# Mus musculus Cdk9 – Cyclin-dependent kinase 9

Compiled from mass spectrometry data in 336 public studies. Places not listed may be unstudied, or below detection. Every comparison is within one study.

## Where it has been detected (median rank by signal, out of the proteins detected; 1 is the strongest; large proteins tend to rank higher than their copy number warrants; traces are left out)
hepatoma cells: #830 of 8600 (1 study)
inhibitory forebrain neurons: #780 of 3800 (1 study)
forebrain excitatory neurons: #1000 of 4700 (1 study)
induced regulatory T cells: #1000 of 3800 (1 study)
oocytes: #1400 of 4700 (2 studies, 230 to 2600)
lung adenocarcinoma cells: #1500 of 5500 (1 study)
MEF cells: #1500 of 5100 (1 study)
T cells: #1800 of 6800 (2 studies, 1300 to 2200)
pluripotent stem cells: #1800 of 7000 (1 study)
MIN6 cells: #2100 of 8300 (1 study)
CD8+ T cells: #2000 of 6700 (12 studies, middle half 1700 to 2300)
neural stem cells: #1900 of 6000 (2 studies, 1800 to 2000)
pancreatic epithelial cells: #1800 of 5400 (1 study)
thoracic aorta: #2200 of 7900 (1 study)
retinal progenitor cells: #1700 of 4700 (1 study)
neocortex: #1800 of 5100 (1 study)
bone marrow: #2200 of 7600 (2 studies, 1900 to 2400)
Neuro-2a cells: #2100 of 6900 (3 studies, 1800 to 3600)
embryonic stem cells: #1800 of 5000 (25 studies, middle half 1300 to 2100)
RAW264.7 cells: #1800 of 5300 (3 studies, 1600 to 3300)
pancreatic cancer cells: #2100 of 7100 (1 study)
activated B cells: #2200 of 7800 (2 studies, 2200 to 2300)
thymus: #2300 of 7800 (3 studies, 2100 to 2300)
Th17 cells: #1800 of 4600 (2 studies, 1700 to 1900)
marginal zone B cells: #1800 of 4900 (1 study)
splenic marginal zone B cells: #1800 of 4900 (1 study)
Paneth cells: #1800 of 4600 (1 study)
neuroblastoma tumor: #2400 of 8200 (2 studies, 2400 to 2500)
posterior presomitic mesoderm: #2300 of 7400 (1 study)
cytotoxic T cells: #2200 of 6600 (5 studies, 1900 to 2900)
anterior presomitic mesoderm: #2400 of 7500 (1 study)
naive CD4+ T cells: #1800 of 4200 (2 studies, 1700 to 1800)
C2C12 cells: #2100 of 6100 (2 studies, 2100 to 2200)
Paneth cells (Mus musculus with Salmonella enterica): #1900 of 4600 (1 study)
pancreatic islets: #2500 of 8400 (3 studies, 2300 to 5200)
midbrain: #2000 of 5100 (1 study)
somites: #2400 of 7500 (1 study)
blood progenitor cells: #2600 of 8300 (1 study)
CD4+ T cells: #2400 of 7100 (7 studies, 1600 to 3600)
colon: #2600 of 8200 (4 studies, 910 to 3300)
immortalized macrophages: #2000 of 4900 (1 study)
spermatogonia: #2500 of 7300 (1 study)
pre-B cells: #1600 of 3000 (2 studies, 1500 to 1700)
leukemia stem cells: #2300 of 6100 (2 studies, 2200 to 2300)
BV-2 cells: #2300 of 6100 (4 studies, 1700 to 3600)
lung neutrophils: #1900 of 4200 (1 study)
gastruloids: #2100 of 5000 (1 study)
spleen B cells: #2300 of 5900 (2 studies, 1900 to 2700)
LLC cells: #2200 of 5500 (1 study)
T-cell blasts: #1900 of 4100 (1 study)
MutuDC cells: #2400 of 6400 (1 study)
bone marrow pro/pre-B cells: #1900 of 4200 (1 study)
glomeruli: #3000 of 9700 (1 study)
hematopoietic progenitor cells: #2500 of 6600 (1 study)
head: #2300 of 5800 (1 study)
embryo: #2300 of 5700 (1 study)
spinal cord macrophages: #2800 of 8400 (1 study)
NIH-3T3 cells: #2300 of 5300 (6 studies, 1400 to 2800)
C2C12 myotubes: #1900 of 3800 (3 studies, 1300 to 2000)
kidney glomerulus: #2900 of 8800 (1 study)
AML12 cells: #2400 of 5800 (2 studies, 2000 to 2800)
KPK cells: #1900 of 3700 (1 study)
intestinal organoids: #2400 of 5300 (2 studies, 2300 to 2400)
B cells: #2700 of 6800 (2 studies, 2300 to 3000)
blood myeloid cells: #2500 of 6000 (1 study)
pelvis: #2500 of 6100 (1 study)
colon epithelium (Mus musculus with Citrobacter rodentium): #2600 of 6300 (1 study)
embryonic fibroblasts: #2600 of 6400 (15 studies, middle half 2100 to 3100)
BMA3.1A7 cells: #2400 of 5500 (1 study)
MH22a cells: #2600 of 6300 (1 study)
forearm bone: #2700 of 6400 (1 study)
KP-1 cells: #2000 of 3600 (1 study)
bone marrow neutrophils: #2200 of 4200 (1 study)
splenic red pulp macrophages: #2700 of 6400 (1 study)
natural killer cells: #2300 of 4600 (2 studies, 2200 to 2300)
Hoxb8 progenitor cells: #2300 of 4800 (1 study)
pancreatic cancer organoids: #2400 of 5100 (1 study)
Pfa1 cells: #2100 of 4100 (1 study)
Hepa 1-6 cells: #2600 of 6100 (2 studies, 2400 to 2900)
B16-F10 cells: #2900 of 7400 (1 study)
retina: #2700 of 6100 (5 studies, 2100 to 3000)
cultured microglia: #2900 of 7000 (1 study)
activated CD4+ T cells: #2300 of 4600 (2 studies, 1900 to 2800)
embryonic cerebral cortex: #2700 of 6200 (2 studies, 2000 to 3400)
femur: #2800 of 6200 (1 study)
Th2 cells: #2900 of 7200 (2 studies, 2800 to 3100)
E0771 cells: #2700 of 6000 (1 study)
LM3 cells: #2700 of 5800 (1 study)
cortical neurons (Mus musculus with West Nile virus): #2500 of 4800 (1 study)
ovary: #3000 of 6900 (2 studies, 2800 to 3200)
paw skin: #3000 of 6900 (2 studies, 1500 to 4400)
mast cells: #2900 of 6600 (1 study)
IMG microglial cells: #3200 of 7700 (2 studies, 2600 to 3700)
spleen: #3100 of 7000 (10 studies, middle half 2600 to 3400)
small cell lung cancer cells: #2800 of 5700 (1 study)
naive CD8+ T cells: #2500 of 4700 (2 studies, 2300 to 2800)
fibroblasts: #3000 of 6400 (2 studies, 2700 to 3300)
glomerulus: #2900 of 6100 (3 studies, 2200 to 4000)
cortical neurons: #2800 of 5800 (6 studies, 1800 to 3600)
cardiac outflow tract: #2900 of 6200 (1 study)
dorsal root ganglion: #3500 of 8800 (2 studies, 3100 to 3900)
epididymal white adipose tissue: #2600 of 4800 (1 study)
muscle stem cells: #2900 of 5900 (2 studies, 2400 to 3400)
primary myoblasts: #2700 of 5000 (2 studies, 2200 to 3100)
Ba/F3 cells: #2700 of 5300 (2 studies, 2400 to 3100)
lymph node T cells: #3200 of 7000 (1 study)
mIMCD-3 cells: #2700 of 5100 (2 studies, 2700 to 2800)
lung tumor: #2600 of 4400 (1 study)
macrophages: #2900 of 5500 (2 studies, 2800 to 2900)
colon epithelial cells: #3000 of 5800 (4 studies, 1800 to 4000)
preCFU-E bone marrow progenitors: #2600 of 4400 (1 study)
CGR8 cells: #3100 of 6000 (1 study)
embryo head: #3400 of 7400 (1 study)
podocytes: #3400 of 7400 (1 study)
neural retina: #3200 of 6200 (2 studies, 2800 to 3500)
forebrain: #3500 of 7600 (1 study)
intestinal epithelial cells: #3500 of 7300 (1 study)
alveolar type 2 cells: #2500 of 3700 (1 study)
spinal cord neural stem cells: #3000 of 5400 (1 study)
spermatocytes: #3400 of 7000 (1 study)
bone marrow-derived macrophages: #3300 of 6300 (5 studies, 3200 to 3600)
Hoxb8-derived neutrophils: #2600 of 3900 (1 study)
kidney: #3500 of 7100 (6 studies, 2400 to 6100)
ML-1 cells: #3500 of 7000 (1 study)
bEnd.3 cells: #3000 of 5300 (2 studies, 2400 to 3700)
peritoneal macrophages: #3400 of 6800 (1 study)
lung fibroblasts: #3600 of 7100 (1 study)
immortalized bone marrow-derived macrophages: #3100 of 5400 (2 studies, 2700 to 3500)
J774A.1 cells: #3300 of 5900 (1 study)
preMegE bone marrow progenitors: #2800 of 4200 (1 study)
blastocyst: #2900 of 4400 (3 studies, 2700 to 3500)
primary neurons: #4100 of 9200 (1 study)
hepatocytes: #3500 of 6600 (3 studies, 1600 to 3600)
calvaria: #2900 of 4600 (1 study)
lung: #3700 of 7400 (8 studies, middle half 3400 to 4100)
CLU177 cells: #2800 of 4100 (1 study)
bone marrow monocytes: #2800 of 4100 (1 study)
large intestine: #3800 of 7300 (1 study)
primary hepatocytes: #3100 of 4900 (2 studies, 2900 to 3300)
microglia: #3600 of 6300 (7 studies, 2600 to 4200)
iKras PDAC cells: #3200 of 5100 (1 study)
tenocytes: #3600 of 6200 (1 study)
heart: #3500 of 6000 (3 studies, 1300 to 4300)
colon (Mus musculus with Citrobacter rodentium): #3100 of 4700 (1 study)
liver: #3700 of 6400 (30 studies, middle half 3000 to 4100)
activated splenocytes: #3300 of 5000 (1 study)
cerebellum: #3800 of 6600 (5 studies, 1800 to 4400)
hippocampal neurons: #4000 of 7300 (2 studies, 3200 to 4700)
AML cells: #3500 of 5600 (1 study)
stomach: #4200 of 7700 (3 studies, 3900 to 4700)
kidney tubules: #3800 of 6100 (2 studies, 3700 to 3800)
small intestine epithelium: #3400 of 4900 (1 study)
brain: #4200 of 7200 (8 studies, middle half 3800 to 4400)
distal colon: #3800 of 6000 (1 study)
intestine: #3900 of 6200 (2 studies, 2900 to 4900)
cancer-associated fibroblasts: #3700 of 5500 (1 study)
striatum: #4000 of 6500 (3 studies, 2100 to 5400)
B16 cells: #3700 of 5600 (1 study)
small intestine: #3900 of 6000 (2 studies, 3000 to 4700)
pancreas: #4400 of 7400 (2 studies, 3900 to 4900)
preosteoclasts: #3800 of 5600 (1 study)
round spermatids: #4300 of 7000 (1 study)
hippocampus: #4500 of 7300 (5 studies, 4000 to 5000)
proximal colon: #4000 of 5900 (1 study)
γδT17 cells: #4100 of 6100 (1 study)
ileum: #4100 of 6100 (1 study)
cerebral cortex: #4400 of 6900 (4 studies, 4100 to 5800)
brown adipose tissue: #4200 of 6300 (2 studies, 3000 to 5500)
gonadal adipose tissue: #4300 of 6400 (1 study)
adipose tissue: #4400 of 6500 (1 study)
gonadal white adipocytes: #4800 of 7600 (1 study)
liver sinusoidal endothelial cells: #4400 of 6500 (1 study)
cortex: #4600 of 6700 (1 study)
spinal cord stem cell cultures: #5000 of 7700 (1 study)
brain endothelial cells: #4900 of 7200 (1 study)
testis: #5500 of 8400 (3 studies, 3100 to 5800)
thalamus: #5700 of 8800 (1 study)
subcutaneous adipose tissue: #5600 of 8700 (1 study)
visceral adipose tissue: #5700 of 8700 (1 study)

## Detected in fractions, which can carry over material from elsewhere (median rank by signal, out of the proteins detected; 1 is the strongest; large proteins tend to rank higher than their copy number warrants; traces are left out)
C2C12 cells, nucleus: #890 of 5800 (1 study)
stem cells, chromatin: #940 of 4300 (1 study)
small intestinal epithelial cells, cytosol: #1000 of 4900 (1 study)
embryonic stem cells, chromatin: #1200 of 6100 (2 studies, 580 to 1700)
embryonic stem cells, nuclear extract: #940 of 3800 (1 study)
small intestinal epithelial cells, membranes: #1500 of 6400 (1 study)
embryonic stem cells, nucleus: #1600 of 6700 (1 study)
mesothelial cells, cytosol: #1300 of 4200 (1 study)
mesothelial cells, membranes: #1700 of 6000 (1 study)
bone marrow, cytoplasm: #2200 of 7300 (1 study)

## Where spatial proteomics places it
nucleus: liver

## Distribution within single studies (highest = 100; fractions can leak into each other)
bone marrow 100, spleen 88, small intestine 49, lung 46, down to kidney 27
paw skin 100, dorsal root ganglion 28, sciatic nerve 18, dorsal spinal cord 11

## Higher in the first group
primary B cells from mouse lymph nodes | activated vs naive | 1.6× (n=3)
blastocysts from C57BL/6J female x PWK/PhJ male mice, cultured in vitro from 8-cell embryos vs full-grown oocytes of C57BL/6J female mice | blastocyst vs full-grown oocyte | quantified only in Blastocyst (n=2)
CD8+ T cells from wild-type mice | CD3/CD28 stimulation for 48 h vs not stimulated, Foxk1 knockout | 1.7× (n=4)
kidney of 21-month-old male C57BL/6J mice | young plasma sEV injection vs PBS injection | 1.3× (n=4)
mouse embryonic fibroblast (MEF) cells | osmotic stress (sucrose 450 mosm/L, 24 h) vs control medium, both mock transfected | 2× (n=5)
mouse embryonic fibroblast (MEF) cells | osmotic stress (sucrose 450 mosm/L, 24 h) vs control medium, both Bpgm knockdown | 1.8× (n=5)
CD11b-positive microglia isolated from cerebrum of mice | APP NL-G-F knock-in vs wild type, 12 months old | 1.5× (n=3)

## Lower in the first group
membrane fraction of bone marrow cells from INR leukemic mice co-cultured with bone marrow endothelial cells | Compound 27 Elovl1 inhibitor (7 days) vs vehicle | 1.6× (n=3)
brain of C57BL/6J mice | 4 weeks vs 1 week of age | 1.5× (n=9)
cultured early preimplantation embryos of mice | cycloheximide (12 h) vs untreated (12 h) | quantified only in Control 12 h (n=2)
mouse Hepa1-6 hepatoma cells | 6-AN/Cys@ZIF-8 (24 h) vs untreated | 1.6× (n=4)
mini-gut organoids grown from mouse Lgr5+ intestinal stem cells in Matrigel | differentiated enterocyte-like state (Wnt inhibition with IWP-2) vs crypt-like state (Wnt stimulation with CHIR99021) | 1.6× (n=3)
mini-gut organoids grown in Matrigel from mouse Lgr5+ intestinal stem cells | differentiated (Wnt inhibition, IWP-2) vs crypt-like (Wnt stimulation, CHIR99021) | 1.6× (n=3)
kidney of C57BL/6J mice | 4 weeks vs 1 week of age | 2.2× (n=10)
oocytes isolated from mouse ovaries | postnatal day 5 vs day 2 | 2.3× (n=6)
oocytes isolated from mouse ovaries | postnatal day 15 vs day 10 | 2.3× (n=6)

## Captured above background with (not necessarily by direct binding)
nuclear extracts of mouse embryonic stem cells incubated with beads | Klf2 pull-down vs control pull-down | 2.5× (n=2, technical repeats)
streptavidin pull-downs from mouse embryonic stem cells | mTurbo-RBM7 (10 min biotin) vs untagged cells (10 min biotin) | quantified only in RBM7 10 min (n=3)
streptavidin pull-downs with biotinylated RNA oligonucleotides from lysate of mouse NSC-34 cells | Biotin-pd7SK pull-down vs scrambled Biotin-scr control | quantified only in 7SK pull-down (n=3)

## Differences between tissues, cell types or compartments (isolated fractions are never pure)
Mus musculus | cerebellum vs frontal cortex | 1.6× higher (n=8)
Mus musculus | dorsal spinal cord vs dorsal root ganglia | 2.4× lower (n=6)
Mus musculus nuclear extract | kidney vs liver, ZT7 | 1.7× lower (n=3)
Mus musculus nuclear extract | lung vs liver, ZT7 | 2.4× lower (n=3)
Mus musculus T-cell blasts | exosomes vs parental cell lysate | 10× lower (n=3)
Mus musculus T-cell blasts | exosomes vs parental cell lysate | 2.5× lower (n=3)

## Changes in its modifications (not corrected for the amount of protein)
S347 phosphorylation (Q99J95): mouse 3T3-L1 adipocytes differentiated in culture | chronic insulin vs untreated, both insulin-stimulated | 1.7× lower (n=4)
S347 phosphorylation (Q99J95): mouse Ba/F3 pro-B cells expressing JAK2 | JAK2 V617F vs wild-type JAK2, both untreated | 1.5× lower (n=4)
S347 phosphorylation (Q99J95): quiescent primary lung fibroblasts from mice, grown to confluence in culture | 32 °C vs 37 °C, both in 350 mOsm/l medium | 3.1× lower (n=2)
T186 phosphorylation (Q99J95): mouse Ba/F3 pro-B cells expressing JAK2 | JAK2 V617F vs wild-type JAK2, both untreated | quantified only in WT untreated (n=4)
T186 phosphorylation (Q99J95): mouse Ba/F3 pro-B cells expressing JAK2 | EPO vs untreated, wild-type JAK2 | 6.4× lower (n=4)